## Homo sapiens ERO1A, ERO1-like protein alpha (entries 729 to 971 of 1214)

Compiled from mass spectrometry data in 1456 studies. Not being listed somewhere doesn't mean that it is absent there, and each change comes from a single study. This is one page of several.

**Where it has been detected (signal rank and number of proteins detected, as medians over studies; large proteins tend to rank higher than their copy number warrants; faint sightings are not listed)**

metastatic tumor | no. 1100 of 2100 (1 study)
cerebral cortex | no. 1800 of 5500 (5 studies, 1000 to 1900)
mature scar | no. 940 of 1400 (1 study)
lung alveoli | no. 1000 of 1700 (1 study)
PANC-1 and stellate cell co-culture | no. 1200 of 2200 (1 study)
SiHa cells | no. 950 of 1400 (1 study)
menstrual blood-derived mesenchymal stem cells | no. 900 of 1300 (1 study)
transplanted colon organoids | no. 1700 of 4700 (1 study)
gastric tumor tissue | no. 970 of 1500 (1 study)
HepaRG cells | no. 1200 of 2200 (3 studies, 1200 to 1300)
testis | no. 1600 of 3900 (2 studies, 1300 to 1900)
OVSAHO cells | no. 1800 of 5000 (1 study)
brain organoids (Homo sapiens with Oropouche virus) | no. 1800 of 5200 (1 study)
cerebellum | no. 1600 of 3700 (5 studies, 1100 to 2000)
medulloblastoma | no. 2200 of 7700 (2 studies, 1600 to 2800)
ventricular zone | no. 1300 of 2600 (1 study)
stem cell-derived cerebral organoids | no. 1900 of 5600 (1 study)
teratoma | no. 1500 of 3400 (1 study)
adrenal gland | no. 2100 of 6300 (3 studies, 2000 to 2900)
proximal colon | no. 1000 of 1600 (1 study)
naive B cells | no. 1100 of 1800 (1 study)
prefrontal cortex | no. 2400 of 8500 (1 study)
entorhinal cortex | no. 1800 of 4800 (1 study)
CHME3 cells | no. 1600 of 3800 (1 study)
MD55A3 cells | no. 2300 of 7700 (1 study)
HFFF2 cells | no. 2200 of 6700 (1 study)
adrenal medulla | no. 1300 of 2400 (1 study)
heart left ventricle | no. 2200 of 6800 (2 studies, 1700 to 2700)
epithelium overlying fibroblastic foci | no. 1300 of 2500 (1 study)
diffuse intrinsic pontine glioma cells | no. 1500 of 3300 (1 study)
decidua | no. 1200 of 1900 (1 study)
iPSC-derived podocytes | no. 1600 of 3400 (1 study)
temporal lobe | no. 1700 of 3800 (1 study)
KURAMOCHI cells | no. 1900 of 5100 (1 study)
kidney tubules | no. 1900 of 5000 (1 study)
SK-BR-3 cells | no. 2000 of 5700 (2 studies, 1200 to 2800)
kidney | no. 1600 of 3600 (6 studies, 1000 to 2300)
cortical neurons | no. 1300 of 2200 (1 study)
subcutaneous adipose tissue | no. 1900 of 4800 (2 studies, 1300 to 2500)
neuroblastoma cells | no. 1100 of 1600 (3 studies, 520 to 1300)
germinal vesicle oocytes | no. 2100 of 6000 (1 study)
HEK293T cells (Homo sapiens with Severe acute respiratory syndrome coronavirus 2) | no. 2000 of 5200 (1 study)
hippocampus | no. 1900 of 4700 (2 studies, 1800 to 2000)
skin tumor | no. 2300 of 6500 (1 study)
KCNR cells | no. 2600 of 8700 (1 study)
hematopoietic stem cells | no. 1700 of 3500 (1 study)
aortic valve | no. 1800 of 3800 (1 study)
left atrium | no. 2100 of 5300 (1 study)
induced hepatocytes | no. 2200 of 5900 (1 study)
Merkel cell carcinoma xenograft tumor (Homo sapiens with Mus musculus) | no. 2900 of 11000 (1 study)
occipital cortex | no. 1800 of 3800 (1 study)
WPMY-1 cells | no. 1600 of 3100 (1 study)
ascending colon | no. 1400 of 2300 (1 study)
hepatic progenitor cells | no. 1700 of 3400 (1 study)
chronic lymphocytic leukemia cells | no. 1800 of 3800 (3 studies, 1200 to 2100)
femoral artery | no. 1700 of 3600 (1 study)
high-grade glioma | no. 2000 of 4600 (1 study)
hippocampal graft (Homo sapiens with Mus musculus) | no. 2500 of 7600 (1 study)
medulla oblongata | no. 1600 of 2900 (1 study)
iPSC-derived cardiomyocyte differentiation culture | no. 1900 of 4400 (1 study)
cultured breast cell line | no. 2500 of 6900 (1 study)
kidney organoids | no. 1800 of 3800 (2 studies)
epidermis of skin equivalent | no. 1800 of 3700 (1 study)
meninges | no. 1600 of 2800 (2 studies, 1500 to 1700)
ChiPS4 cells | no. 1900 of 3900 (1 study)
colon submucosa/wall | no. 1700 of 3000 (1 study)
sperm | no. 2100 of 5000 (5 studies, 1300 to 2300)
parietal cortex | no. 1900 of 3700 (1 study)
cardiac organoids | no. 2200 of 5200 (2 studies, 1600 to 2800)
skeletal muscle | no. 2100 of 4700 (3 studies, 720 to 2600)
right atrium | no. 2200 of 5200 (2 studies, 2000 to 2500)
triple-negative breast cancer cells | no. 1500 of 2300 (1 study)
JeKo-1 cells | no. 2300 of 5500 (1 study)
myocardium | no. 2400 of 6000 (1 study)
kidney cortex | no. 2200 of 4600 (2 studies, 2000 to 2300)
HEK293A cells | no. 2100 of 4400 (1 study)
substantia nigra | no. 2200 of 5000 (2 studies, 1800 to 2700)
left ventricle myocardium | no. 1700 of 2800 (1 study)
Mast97 cells | no. 3000 of 8700 (1 study)
OCI cells | no. 1700 of 2900 (1 study)
embryonic stem cells | no. 2800 of 7200 (5 studies, 1100 to 3000)
differentiated neurons | no. 1900 of 3200 (1 study)
NT2-D1 cells | no. 2300 of 4800 (1 study)
left ventricle | no. 2400 of 5000 (5 studies, 2000 to 3300)
SGBS preadipocytes | no. 1700 of 2600 (1 study)
kidney tubulointerstitium | no. 2800 of 6800 (1 study)
MAST109 cells | no. 3200 of 8700 (1 study)
frontal lobe | no. 1900 of 3000 (1 study)
differentiated neural progenitor cells | no. 2700 of 5900 (1 study)
fibroblastic foci | no. 1800 of 2700 (1 study)
HEL cells | no. 2600 of 5500 (1 study)
nasal mucosa | no. 2300 of 4000 (1 study)
TIG-3 cells | no. 3100 of 6700 (1 study)
thymus | no. 2100 of 3100 (1 study)
embryoid bodies | no. 3300 of 7200 (1 study)
soleus muscle | no. 2700 of 4700 (2 studies, 2100 to 3400)
mammary xenograft tumor (Homo sapiens with Mus musculus) | no. 3700 of 8100 (1 study)
temporal cortex | no. 2900 of 4800 (2 studies, 2700 to 3100)
H9 embryonic stem cells | no. 2900 of 4600 (1 study)
right atrial appendage | no. 2700 of 3900 (1 study)
HEL92.1.7 cells | no. 3400 of 5800 (1 study)
LGG275 astrocytoma cells | no. 3300 of 5300 (1 study)
blastocyst | no. 3500 of 5800 (1 study)

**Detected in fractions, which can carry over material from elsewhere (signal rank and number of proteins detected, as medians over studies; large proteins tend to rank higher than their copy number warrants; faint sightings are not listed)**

HEK293T cells, REEP5-positive ER membrane vesicles | no. 92 of 3700 (1 study)
PC-3 cells, membranes | no. 120 of 4600 (1 study)
retinal pigment epithelium, mitochondria-enriched fraction | no. 120 of 4100 (1 study)
HBEC34-KT cells, culture medium | no. 160 of 5000 (1 study)
U2OS cells, mitochondrial membranes | no. 150 of 3600 (1 study)
SH-SY5Y cells, extracellular neuromelanin-like granules | no. 130 of 1900 (1 study)
HEK293T cells, SEC61b-positive ER membrane vesicles | no. 130 of 1700 (1 study)
U2OS cells, mitochondria-enriched membranes | no. 200 of 3900 (1 study)
umbilical vein endothelial cells, mitochondria (Homo sapiens with Acinetobacter baumannii) | no. 170 of 2600 (1 study)
NB-EBC1 cells, plasma membrane | no. 270 of 5000 (1 study)
U2OS cells, mitochondria | no. 180 of 2100 (1 study)
16HBE14o- cells, extracellular vesicles | no. 140 of 1200 (1 study)
K562 cells, mitochondria soluble fraction | no. 190 of 2200 (1 study)
salivary pellicle, 3-min pellicle | no. 98 of 470 (1 study)
HEK293T cells, mitochondria | no. 250 of 2900 (1 study)
A549 cells, early endosomes (Homo sapiens with Influenza A virus) | no. 420 of 7400 (1 study)
myeloma plasma cells, cell surface | no. 220 of 2000 (1 study)
MDA-MB-231 cells, membranes | no. 330 of 4300 (1 study)
HPDE cells, culture medium | no. 220 of 2000 (1 study)
IMR-5 cells, plasma membrane | no. 350 of 4500 (1 study)
SH-SY5Y cells, cell surface | no. 260 of 2300 (1 study)
engineered vascular tissue, soluble extract | no. 480 of 8100 (1 study)
MIA PaCa-2 cells, soluble fraction | no. 240 of 2000 (1 study)
HEK293T cells, microsomes | no. 450 of 6400 (1 study)
bronchial epithelial cells, apical secretome | no. 130 of 500 (1 study)
salivary pellicle, pellicle | no. 120 of 450 (1 study)
A549 cells, late endosomes (Homo sapiens with Influenza A virus) | no. 490 of 7200 (1 study)
HCT116 cells, cytoplasm | no. 320 of 3000 (2 studies, 150 to 500)
N/TERT keratinocytes, cell surface | no. 320 of 2800 (1 study)
NBL-S cells, plasma membrane | no. 420 of 4800 (1 study)
trophectoderm stem cells, cell surface | no. 190 of 1000 (1 study)
SK-N-BE(2)-C cells, plasma membrane | no. 440 of 4900 (1 study)
PC-3 cells, extracellular vesicles | no. 400 of 3600 (1 study)
plasma cells, cell surface | no. 400 of 3500 (1 study)
16HBE14o- cells, microvesicles | no. 420 of 3800 (1 study)
HEK293T cells, lysosomes | no. 370 of 2700 (1 study)
Caco-2 cells, culture medium | no. 320 of 2100 (2 studies, 220 to 420)
NGP cells, plasma membrane | no. 530 of 5500 (1 study)
H2228 cells, culture medium | no. 260 of 1300 (1 study)
pancreatic cancer cells, culture medium | no. 260 of 1300 (1 study)
HEK293F cells, microsomes | no. 440 of 3500 (1 study)
HCT116 cells, nucleus | no. 500 of 4700 (1 study)
HCT116 cells, membranes | no. 470 of 3800 (1 study)
umbilical vein endothelial cells, mitochondria | no. 410 of 2900 (1 study)
H1650 cells, culture medium | no. 210 of 730 (1 study)
RPMI 8226 cells, cell surface | no. 420 of 2900 (2 studies, 310 to 530)
HEK293 cells, soluble fraction | no. 510 of 4300 (1 study)
foreskin fibroblasts, cytoplasm | no. 600 of 5900 (1 study)
pancreatic cancer cell lines, cell surface | no. 460 of 3600 (1 study)
Kelly cells, plasma membrane | no. 460 of 3400 (1 study)
keratinocytes, culture medium | no. 330 of 1600 (1 study)
MDA-MB-231 cells, extracellular vesicles | no. 260 of 1000 (2 studies, 240 to 290)
engineered vascular tissue, ECM-enriched extract (guanidine) | no. 740 of 7800 (1 study)
HF-TERT fibroblasts, cell surface (Homo sapiens with human cytomegalovirus) | no. 350 of 1700 (1 study)
HCC4006 cells, culture medium | no. 250 of 850 (1 study)
HEK293 cells, mitochondria | no. 500 of 3400 (5 studies, 400 to 690)
liver, microsomes | no. 530 of 3800 (1 study)
bronchial epithelial cells, mucus | no. 560 of 4000 (1 study)
MIA PaCa-2 cells, culture medium | no. 300 of 1100 (1 study)
SH-SY5Y cells, plasma membrane | no. 610 of 4600 (1 study)
MDA-MB-231 cells, culture medium | no. 490 of 3000 (1 study)
metastatic melanoma tissue, extracellular vesicles | no. 700 of 6000 (1 study)
DOK cells, migrasomes | no. 450 of 2300 (1 study)
Caco-2 cells, membranes | no. 480 of 2600 (1 study)
fibroblasts, organelles | no. 780 of 6700 (1 study)
glioblastoma cells, mitochondria-associated membranes | no. 830 of 7500 (1 study)
BV-173 cells, cell surface | no. 480 of 2500 (1 study)
pancreatic cancer stem cells, culture medium | no. 360 of 1400 (1 study)
HEK293F cells, cytoplasm | no. 730 of 5700 (1 study)
nasal epithelial cells, mucus | no. 650 of 4000 (1 study)
NLF cells, plasma membrane | no. 690 of 4300 (1 study)
fibroblasts, organelles (Homo sapiens with Murine respirovirus) | no. 850 of 6700 (1 study)
trophectoderm stem cells, nanovesicles | no. 480 of 2100 (1 study)
SUP-B15 cells, cell surface | no. 510 of 2300 (1 study)
IMR-90 cells, soluble fraction | no. 880 of 7100 (1 study)
MCF-12F cells, mitochondria | no. 490 of 2100 (1 study)
MCF7 cells, membrane and organelle fraction | no. 460 of 1800 (1 study)
ARPE-19 cells, late endosomes | no. 540 of 2400 (1 study)
SEM cells, cell surface | no. 540 of 2400 (1 study)
16HBE14o- cells, microvesicles (Homo sapiens with Mycobacteroides abscessus) | no. 750 of 4500 (1 study)
EBV B lymphoblastoid cells, cell surface | no. 590 of 2700 (1 study)
fibroblasts, mitochondria-enriched membranes | no. 640 of 3100 (1 study)
stomach, ultrafiltrate below 10 kDa | no. 480 of 1700 (1 study)
virions (Human betaherpesvirus 5 with Homo sapiens) | no. 500 of 1800 (1 study)
neuroblastoma xenograft, plasma membrane | no. 800 of 4300 (1 study)
NCI-H358 cells in decellularized lung scaffold, extracellular matrix extract (Homo sapiens with Rattus norvegicus) | no. 670 of 3000 (1 study)
TOM-1 cells, cell surface | no. 600 of 2300 (1 study)
trophectoderm stem cells, extracellular vesicles | no. 600 of 2300 (1 study)
3D bone model, culture medium | no. 600 of 2300 (1 study)
ARPE-19 cells, early endosomes | no. 640 of 2600 (1 study)
cancer-associated fibroblasts, culture medium | no. 810 of 4100 (1 study)
K562 cells, lysosomes | no. 780 of 3700 (1 study)
colorectal cancer cell lines, culture medium | no. 830 of 4100 (1 study)
vascular smooth muscle cells, extracellular vesicles | no. 820 of 3900 (1 study)
K562 cells, mitochondria insoluble fraction | no. 680 of 2700 (1 study)
lung cancer cell lines, culture medium | no. 850 of 4100 (1 study)
HUVEC, culture medium | no. 750 of 3100 (1 study)
L363 cells, cell surface | no. 740 of 3000 (1 study)
fibroblasts, nucleus (Homo sapiens with Murine respirovirus) | no. 1100 of 6600 (1 study)
iPSC-derived cortical neurons, insoluble fraction | no. 780 of 3200 (1 study)
BEAS-2B cells, cytoplasm | no. 860 of 3800 (1 study)
pancreatic cancer cell lines, culture medium | no. 900 of 4100 (1 study)
HCT116 cells, culture medium | no. 690 of 2400 (2 studies, 680 to 710)
AMO-1 cells, cell surface | no. 760 of 2800 (2 studies, 540 to 970)
K562 cells, mitochondria | no. 810 of 3100 (1 study)
fibroblasts, nucleus | no. 1200 of 6600 (1 study)
LNCaP cells, extracellular vesicles | no. 920 of 3800 (1 study)
BxPC-3 cells, culture medium | no. 760 of 2600 (1 study)
MM.1S cells, cell surface | no. 820 of 2900 (1 study)
cerebral cortex, synaptoneurosomes | no. 1100 of 5400 (1 study)
pancreatic ductal adenocarcinoma cells, secretome | no. 880 of 3100 (1 study)
MDA-MB-231 cells, cytosol | no. 1000 of 4200 (1 study)
ascites, extracellular vesicles | no. 870 of 2900 (1 study)
HEK293 cells, cytosol | no. 960 of 3500 (1 study)
SK-N-AS cells, plasma membrane | no. 1100 of 4400 (1 study)
colorectal cancer organoids, culture medium | no. 1000 of 3700 (1 study)
kidney organoids, cellular fraction | no. 1100 of 4100 (1 study)
LAPC-4 cells, extracellular vesicles | no. 1500 of 5600 (1 study)

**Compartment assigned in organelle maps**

endoplasmic reticulum | MRC-5 cells, fibroblasts, HFFF2 cells, U2OS cells, liver, HEK293 cells, SGBS adipocytes, THP-1 cells, iNeurons, CFBE41o- cells, A549 cells

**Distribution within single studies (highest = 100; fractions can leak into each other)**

upper aerodigestive tract cancer cell lines 100, esophagus cancer cell lines 58, stomach cancer cell lines 58, pancreas cancer cell lines 51, down to kidney cancer cell lines 29
hCMEC/D3 cells crude membranes 100, HBMEC/ciB cells crude membranes 70, hCMEC/D3 cells plasma membrane 63, HBMEC/ciB cells plasma membrane 50
HCC70 cells 100, HCC1954 cells 82, BT-549 cells 78, HCC1937 cells 73, down to SK-BR-3 cells 39
SUM149PT cells 100, HCC38 cells 88, BT-20 cells 74, HCC1143 cells 65, down to HCC1419 cells 44
SUM185PE cells 100, MDA-MB-231 cells 72, HCC1937 cells 54, BT-549 cells 49, down to HCC2157 cells 23
hepatocytes 100, Kupffer cells 77, hepatic stellate cells 39, liver sinusoidal endothelial cells 27
foreskin fibroblasts 100, embryoid bodies 28, induced pluripotent stem cells 25
RKO cells 100, HT-29 cells 37, induced pluripotent stem cells 34
foreskin fibroblasts 100, embryoid bodies 56, embryonic stem cells 39
foreskin fibroblasts 100, embryoid bodies 43, embryonic stem cells 36
Caki-2 cells 100, ACHN cells 58, A-498 cells 56, Caki-1 cells 49, down to ECRF24 cells 44
HL-60 cells 100, ME-1 cells 65, MOLM-13 cells 53, PLB-985 cells 50, down to HEL92.1.7 cells 4
RPMI-7951 cells 100, SK-MEL-3 cells 74, A375 cells 60, SK-MEL-1 cells 58, down to G-361 cells 50
TALL-104 cells 100, PEER cells 88, BE-13 cells 87, ALL-SIL cells 71, down to 380 cells 24
SU.86.86 cells 100, KYSE-270 cells 49, TT cells 38, COR-L24 cells 31
PL45 cells 100, AsPC-1 cells 69, Hs 766T cells 26, MIA PaCa-2 cells 13
foreskin fibroblasts 100, embryonic stem cells 30, 2102Ep cells 23
Caco-2 cells membranes 100, PNT2 cells membranes 38, SK-BR-3 cells membranes 19
MKN cells 100, NUGC cells 64, HFE cells 44
iPSC-derived endothelial cells 100, HUVEC 79, induced pluripotent stem cells 44
CAL-33 cells 100, SK-N-AS cells 77, Jurkat cells 74, HEK293T cells 50